== Equus caballus IQGAP2 (IQ motif containing GTPase activating protein 2) ==

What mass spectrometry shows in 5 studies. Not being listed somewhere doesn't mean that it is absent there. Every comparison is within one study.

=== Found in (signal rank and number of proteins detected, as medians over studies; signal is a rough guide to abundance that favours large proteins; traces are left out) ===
  synovial fluid; #200 of 670 (1 study)
  right atrium; #760 of 4800 (1 study)
  endometrium; #600 of 2000 (1 study)
  seminal plasma; #370 of 550 (1 study)
  right ventricle; #1200 of 4600 (1 study)
  left ventricle; #1200 of 4500 (1 study)
  left atrium; #1200 of 4500 (1 study)
  deep digital flexor tendon; #2700 of 3900 (1 study)